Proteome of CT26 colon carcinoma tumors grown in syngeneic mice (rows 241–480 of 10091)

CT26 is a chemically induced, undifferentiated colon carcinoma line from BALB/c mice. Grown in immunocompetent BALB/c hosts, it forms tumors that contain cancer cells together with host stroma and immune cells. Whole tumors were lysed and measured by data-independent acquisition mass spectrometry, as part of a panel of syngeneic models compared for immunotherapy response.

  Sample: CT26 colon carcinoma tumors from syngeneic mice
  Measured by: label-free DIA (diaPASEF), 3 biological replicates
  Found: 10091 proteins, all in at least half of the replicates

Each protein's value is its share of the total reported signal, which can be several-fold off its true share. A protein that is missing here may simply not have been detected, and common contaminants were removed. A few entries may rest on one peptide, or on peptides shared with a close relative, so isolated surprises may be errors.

  Tnfrsf11b, Tumor necrosis factor receptor superfamily member 11B — 0.082%
  Hnrnpd, Heterogeneous nuclear ribonucleoprotein D0 — 0.081%
  Cycs, Cytochrome c, somatic — 0.081%
  Rps27, Small ribosomal subunit protein eS27 — 0.08%
  Ywhah, 14-3-3 protein eta — 0.08%
  Actr3, Actin-related protein 3 — 0.08%
  Rpl27, Large ribosomal subunit protein eL27 — 0.08%
  Myh10, Myosin-10 — 0.08%
  Npm1, Nucleophosmin — 0.079%
  Ganab, Neutral alpha-glucosidase AB — 0.079%
  Rps26, Small ribosomal subunit protein eS26 — 0.079%
  Rpl3, Large ribosomal subunit protein uL3 — 0.079%
  Tubb5, Tubulin beta-5 chain — 0.078%
  Fus, RNA-binding protein FUS — 0.078%
  Pa2g4, Proliferation-associated protein 2G4 — 0.078%
  Rhoc, Rho-related GTP-binding protein RhoC — 0.078%
  Myl12b, Myosin regulatory light chain 12B — 0.078%
  Cct7, T-complex protein 1 subunit eta — 0.077%
  Rab2a, Ras-related protein Rab-2A — 0.077%
  Uqcrfs1, Cytochrome b-c1 complex subunit Rieske, mitochondrial — 0.077%
  Atp5mg, ATP synthase F(0) complex subunit g, mitochondrial — 0.077%
  Rps15a, Small ribosomal subunit protein uS8 — 0.076%
  Anp32b, Acidic leucine-rich nuclear phosphoprotein 32 family member B — 0.076%
  Atp5po, ATP synthase peripheral stalk subunit OSCP, mitochondrial — 0.076%
  Rps23, Small ribosomal subunit protein uS12 — 0.076%
  Atp5mf, ATP synthase F(0) complex subunit f, mitochondrial — 0.076%
  Mthfd1l, Monofunctional C1-tetrahydrofolate synthase, mitochondrial — 0.075%
  Vapb, Vesicle-associated membrane protein-associated protein B — 0.075%
  Naca, Nascent polypeptide-associated complex subunit alpha, muscle-specific form — 0.075%
  Hsd17b10, 3-hydroxyacyl-CoA dehydrogenase type-2 — 0.075%
  Idh3a, Isocitrate dehydrogenase [NAD] subunit alpha, mitochondrial — 0.074%
  Cd44, CD44 antigen — 0.074%
  Rac1, Ras-related C3 botulinum toxin substrate 1 — 0.074%
  Lman2, Vesicular integral-membrane protein VIP36 — 0.074%
  Lmnb1, Lamin-B1 — 0.073%
  Pcna, Proliferating cell nuclear antigen — 0.072%
  Cox5b, Cytochrome c oxidase subunit 5B, mitochondrial — 0.072%
  Rab5c, Ras-related protein Rab-5C — 0.072%
  Mybbp1a, Myb-binding protein 1A — 0.071%
  Wdr1, WD repeat-containing protein 1 — 0.071%
  Ruvbl1, RuvB-like 1 — 0.071%
  Bcap31, B-cell receptor-associated protein 31 — 0.07%
  Ndufs1, NADH-ubiquinone oxidoreductase 75 kDa subunit, mitochondrial — 0.07%
  Srm, Spermidine synthase — 0.069%
  Rpl10a, Large ribosomal subunit protein uL1 — 0.069%
  Srsf4, Serine/arginine-rich splicing factor 4 — 0.069%
  Flnc, Filamin-C — 0.069%
  Gpx1, Glutathione peroxidase 1 — 0.069%
  Hsd17b12, Very-long-chain 3-oxoacyl-CoA reductase — 0.068%
  Tmpo, Lamina-associated polypeptide 2, isoforms beta/delta/epsilon/gamma — 0.068%
  Oat, Ornithine aminotransferase, mitochondrial — 0.068%
  Elavl1, ELAV-like protein 1 — 0.068%
  Tmed10, Transmembrane emp24 domain-containing protein 10 — 0.068%
  Rpl34, Large ribosomal subunit protein eL34 — 0.068%
  Prdx3, Thioredoxin-dependent peroxide reductase, mitochondrial — 0.068%
  Stt3a, Dolichyl-diphosphooligosaccharide--protein glycosyltransferase subunit STT3A — 0.067%
  Rpl22, Large ribosomal subunit protein eL22 — 0.067%
  Hnrnpa1, Heterogeneous nuclear ribonucleoprotein A1 — 0.067%
  Lgals3, Galectin-3 — 0.067%
  Snrpb, Small nuclear ribonucleoprotein-associated protein B — 0.067%
  Dlat, Dihydrolipoyllysine-residue acetyltransferase component of pyruvate dehydrogenase complex, mitochondrial — 0.066%
  Cox7a2, Cytochrome c oxidase subunit 7A2, mitochondrial — 0.066%
  Ftl1, Ferritin light chain 1 — 0.066%
  Gstp1, Glutathione S-transferase P 1 — 0.066%
  Iqgap1, Ras GTPase-activating-like protein IQGAP1 — 0.065%
  Psma7, Proteasome subunit alpha type-7 — 0.065%
  Cct4, T-complex protein 1 subunit delta — 0.065%
  Ahcy, Adenosylhomocysteinase — 0.065%
  Eef1b, Elongation factor 1-beta — 0.065%
  Rpl26, Large ribosomal subunit protein uL24 — 0.064%
  Hm13, Signal peptide peptidase — 0.064%
  Sec61b, Protein transport protein Sec61 subunit beta — 0.064%
  Dhx9, ATP-dependent RNA helicase A — 0.064%
  Nars1, Asparagine--tRNA ligase, cytoplasmic — 0.063%
  Serpina3k, Serine protease inhibitor A3K — 0.062%
  Cct6a, T-complex protein 1 subunit zeta — 0.062%
  Ube2n, Ubiquitin-conjugating enzyme E2 N — 0.061%
  Trim28, Transcription intermediary factor 1-beta — 0.061%
  Pdha2, Pyruvate dehydrogenase E1 component subunit alpha, testis-specific form, mitochondrial — 0.061%
  Maoa, Amine oxidase [flavin-containing] A — 0.061%
  Lgals7, Galectin-7 — 0.061%
  Immt, MICOS complex subunit Mic60 — 0.061%
  Ruvbl2, RuvB-like 2 — 0.061%
  Rps20, Small ribosomal subunit protein uS10 — 0.061%
  Uba1, Ubiquitin-like modifier-activating enzyme 1 — 0.061%
  Atp2a1, Sarcoplasmic/endoplasmic reticulum calcium ATPase 1 — 0.06%
  Rpl32, Large ribosomal subunit protein eL32 — 0.06%
  Nop56, Nucleolar protein 56 — 0.06%
  Lonp1, Lon protease homolog, mitochondrial — 0.06%
  Sfxn3, Sideroflexin-3 — 0.06%
  Rnh1, Ribonuclease inhibitor — 0.06%
  Snrpd3, Small nuclear ribonucleoprotein Sm D3 — 0.059%
  Rps28, Small ribosomal subunit protein eS28 — 0.059%
  Itgb1, Integrin beta-1 — 0.059%
  C1qbp, Complement component 1 Q subcomponent-binding protein, mitochondrial — 0.059%
  Prdx2, Peroxiredoxin-2 — 0.059%
  Napa, Alpha-soluble NSF attachment protein — 0.059%
  Eif5a, Eukaryotic translation initiation factor 5A-1 — 0.058%
  Etfa, Electron transfer flavoprotein subunit alpha, mitochondrial — 0.058%
  Rab1a, Ras-related protein Rab-1A — 0.058%
  Slc16a1, Monocarboxylate transporter 1 — 0.058%
  Snd1, Staphylococcal nuclease domain-containing protein 1 — 0.057%
  Prdx6, Peroxiredoxin-6 — 0.057%
  Erp29, Endoplasmic reticulum resident protein 29 — 0.057%
  Rbbp4, Histone-binding protein RBBP4 — 0.057%
  Ptges3, Prostaglandin E synthase 3 — 0.057%
  Rpl35, Large ribosomal subunit protein uL29 — 0.057%
  Pgrmc1, Membrane-associated progesterone receptor component 1 — 0.057%
  Snrpd2, Small nuclear ribonucleoprotein Sm D2 — 0.057%
  Ppp1cc, Serine/threonine-protein phosphatase PP1-gamma catalytic subunit — 0.056%
  Prdx1, Peroxiredoxin-1 — 0.056%
  Cyb5b, Cytochrome b5 type B — 0.056%
  Iars1, Isoleucine--tRNA ligase, cytoplasmic — 0.055%
  Tuba3a, Tubulin alpha-3 chain — 0.055%
  Ybx1, Y-box-binding protein 1 — 0.055%
  Nono, Non-POU domain-containing octamer-binding protein — 0.055%
  Sec61a1, Protein transport protein Sec61 subunit alpha isoform 1 — 0.055%
  Gnb2, Guanine nucleotide-binding protein G(I)/G(S)/G(T) subunit beta-2 — 0.055%
  Ddx5, Probable ATP-dependent RNA helicase DDX5 — 0.055%
  Dlst, Dihydrolipoyllysine-residue succinyltransferase component of 2-oxoglutarate dehydrogenase complex, mitochondrial — 0.055%
  Paics, Bifunctional phosphoribosylaminoimidazole carboxylase/phosphoribosylaminoimidazole succinocarboxamide synthetase — 0.055%
  Ssb, Lupus La protein homolog — 0.055%
  Sf3b3, Splicing factor 3B subunit 3 — 0.054%
  Anxa7, Annexin A7 — 0.054%
  Txndc5, Thioredoxin domain-containing protein 5 — 0.054%
  Rpl37a, Large ribosomal subunit protein eL43 — 0.054%
  Ero1a, ERO1-like protein alpha — 0.053%
  Ndufs2, NADH dehydrogenase [ubiquinone] iron-sulfur protein 2, mitochondrial — 0.053%
  Calm1/Calm2/Calm3, Calmodulin-1 — 0.053%
  Mlec, Malectin — 0.053%
  Vars1, Valine--tRNA ligase — 0.052%
  Fkbp1a, Peptidyl-prolyl cis-trans isomerase FKBP1A — 0.052%
  Acadm, Medium-chain specific acyl-CoA dehydrogenase, mitochondrial — 0.052%
  Hadhb, Trifunctional enzyme subunit beta, mitochondrial — 0.052%
  Cox6b1, Cytochrome c oxidase subunit 6B1 — 0.052%
  Rab11b, Ras-related protein Rab-11B — 0.052%
  Anxa11, Annexin A11 — 0.051%
  Khsrp, Far upstream element-binding protein 2 — 0.051%
  Myh11, Myosin-11 — 0.051%
  Psmd8, 26S proteasome non-ATPase regulatory subunit 8 — 0.051%
  Actr2, Actin-related protein 2 — 0.051%
  Tufm, Elongation factor Tu, mitochondrial — 0.051%
  Slc1a5, Neutral amino acid transporter B(0) — 0.051%
  Atp2a2, Sarcoplasmic/endoplasmic reticulum calcium ATPase 2 — 0.05%
  Syncrip, Heterogeneous nuclear ribonucleoprotein Q — 0.05%
  Cav1, Caveolin-1 — 0.05%
  H1-4, Histone H1.4 — 0.05%
  Spata16, Spermatogenesis-associated protein 16 — 0.05%
  Hint1, Adenosine 5'-monophosphoramidase HINT1 — 0.05%
  Ssr1, Translocon-associated protein subunit alpha — 0.05%
  Sars1, Serine--tRNA ligase, cytoplasmic — 0.05%
  Atp1b3, Sodium/potassium-transporting ATPase subunit beta-3 — 0.05%
  Stmn1, Stathmin — 0.049%
  Nme1, Nucleoside diphosphate kinase A — 0.049%
  Septin7, Septin-7 — 0.049%
  Pck2, Phosphoenolpyruvate carboxykinase [GTP], mitochondrial — 0.049%
  Prkcsh, Glucosidase 2 subunit beta — 0.049%
  Tardbp, TAR DNA-binding protein 43 — 0.049%
  Ndufv2, NADH dehydrogenase [ubiquinone] flavoprotein 2, mitochondrial — 0.049%
  Uggt1, UDP-glucose:glycoprotein glucosyltransferase 1 — 0.049%
  Rps11, Small ribosomal subunit protein uS17 — 0.049%
  Arhgdib, Rho GDP-dissociation inhibitor 2 — 0.049%
  Nop58, Nucleolar protein 58 — 0.048%
  Dpysl3, Dihydropyrimidinase-related protein 3 — 0.048%
  Anp32a, Acidic leucine-rich nuclear phosphoprotein 32 family member A — 0.048%
  Pzp, Pregnancy zone protein — 0.048%
  Cct2, T-complex protein 1 subunit beta — 0.048%
  Tmed9, Transmembrane emp24 domain-containing protein 9 — 0.048%
  Hpx, Hemopexin — 0.048%
  Myadm, Myeloid-associated differentiation marker — 0.048%
  Dld, Dihydrolipoyl dehydrogenase, mitochondrial — 0.048%
  Sri, Sorcin — 0.047%
  Rpl24, Large ribosomal subunit protein eL24 — 0.047%
  Rps17, Small ribosomal subunit protein eS17 — 0.047%
  Tpm1, Tropomyosin alpha-1 chain — 0.047%
  Ctsb, Cathepsin B — 0.047%
  Vat1, Synaptic vesicle membrane protein VAT-1 homolog — 0.047%
  Nemf, Ribosome quality control complex subunit NEMF — 0.047%
  Fth1, Ferritin heavy chain — 0.047%
  Ndufa13, NADH dehydrogenase [ubiquinone] 1 alpha subcomplex subunit 13 — 0.047%
  Hyou1, Hypoxia up-regulated protein 1 — 0.047%
  Psma6, Proteasome subunit alpha type-6 — 0.047%
  Sec11a, Signal peptidase complex catalytic subunit SEC11A — 0.047%
  Capn2, Calpain-2 catalytic subunit — 0.047%
  Aars1, Alanine--tRNA ligase, cytoplasmic — 0.047%
  Gars1, Glycine--tRNA ligase — 0.046%
  Trrap, Transformation/transcription domain-associated protein — 0.046%
  Aldh1l2, Mitochondrial 10-formyltetrahydrofolate dehydrogenase — 0.046%
  Rpl35a, Large ribosomal subunit protein eL33 — 0.046%
  Fh, Fumarate hydratase, mitochondrial — 0.046%
  Pgd, 6-phosphogluconate dehydrogenase, decarboxylating — 0.045%
  Ina, Alpha-internexin — 0.045%
  Fn1, Fibronectin — 0.045%
  Sod1, Superoxide dismutase [Cu-Zn] — 0.045%
  Slc25a13, Electrogenic aspartate/glutamate antiporter SLC25A13, mitochondrial — 0.045%
  Slc2a1, Solute carrier family 2, facilitated glucose transporter member 1 — 0.045%
  Nap1l4, Nucleosome assembly protein 1-like 4 — 0.045%
  Tln1, Talin-1 — 0.045%
  Tars1, Threonine--tRNA ligase 1, cytoplasmic — 0.045%
  Fcgr2, Low affinity immunoglobulin gamma Fc region receptor II — 0.045%
  U2af2, Splicing factor U2AF 65 kDa subunit — 0.044%
  Prph, Peripherin — 0.044%
  Dpysl2, Dihydropyrimidinase-related protein 2 — 0.044%
  Rbm3, RNA-binding protein 3 — 0.044%
  Ndufs3, NADH dehydrogenase [ubiquinone] iron-sulfur protein 3, mitochondrial — 0.044%
  Dars1, Aspartate--tRNA ligase, cytoplasmic — 0.044%
  Snrnp70, U1 small nuclear ribonucleoprotein 70 kDa — 0.044%
  Asph, Aspartyl/asparaginyl beta-hydroxylase — 0.044%
  Ube2v1, Ubiquitin-conjugating enzyme E2 variant 1 — 0.044%
  Slc25a24, Mitochondrial adenyl nucleotide antiporter SLC25A24 — 0.044%
  Dync1h1, Cytoplasmic dynein 1 heavy chain 1 — 0.043%
  Sod2, Superoxide dismutase [Mn], mitochondrial — 0.043%
  Hnrnpdl, Heterogeneous nuclear ribonucleoprotein D-like — 0.043%
  Acat1, Acetyl-CoA acetyltransferase, mitochondrial — 0.043%
  Aldh3a1, Aldehyde dehydrogenase, dimeric NADP-preferring — 0.043%
  Akr1b1, Aldo-keto reductase family 1 member B1 — 0.043%
  Kpnb1, Importin subunit beta-1 — 0.042%
  Rab6a, Ras-related protein Rab-6A — 0.042%
  Snrpe, Small nuclear ribonucleoprotein E — 0.042%
  Tecr, Very-long-chain enoyl-CoA reductase — 0.042%
  Nnt, NAD(P) transhydrogenase, mitochondrial — 0.042%
  Ephx1, Epoxide hydrolase 1 — 0.042%
  Rab14, Ras-related protein Rab-14 — 0.042%
  Sfpq, Splicing factor, proline- and glutamine-rich — 0.041%
  Rbmxl1, RNA binding motif protein, X-linked-like-1 — 0.041%
  Fkbp2, Peptidyl-prolyl cis-trans isomerase FKBP2 — 0.041%
  Suclg1, Succinate--CoA ligase [ADP/GDP-forming] subunit alpha, mitochondrial — 0.041%
  Mtap, S-methyl-5'-thioadenosine phosphorylase — 0.041%
  Abcb1b, ATP-dependent translocase ABCB1 — 0.041%
  Hspa4, Heat shock 70 kDa protein 4 — 0.041%
  Lbr, Delta(14)-sterol reductase LBR — 0.041%
  Gdi2, Rab GDP dissociation inhibitor beta — 0.041%
  Rab18, Ras-related protein Rab-18 — 0.041%
  Prmt1, Protein arginine N-methyltransferase 1 — 0.041%
  Ilf2, Interleukin enhancer-binding factor 2 — 0.04%
  Lrp1, Prolow-density lipoprotein receptor-related protein 1 — 0.04%
  Ngp, Neutrophilic granule protein — 0.04%
  Capza2, F-actin-capping protein subunit alpha-2 — 0.04%
  Vapa, Vesicle-associated membrane protein-associated protein A — 0.04%
  Lxn, Latexin — 0.04%